Glycine max LOC100795694 (Dynamin-related protein 1C)

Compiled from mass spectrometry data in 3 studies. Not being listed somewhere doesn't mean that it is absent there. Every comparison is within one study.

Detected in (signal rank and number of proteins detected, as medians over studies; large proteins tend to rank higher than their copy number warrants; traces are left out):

root: rank 1800 of 5500 (1 study)
radicle: rank 1300 of 3100 (1 study)
leaf: rank 2200 of 7200 (1 study)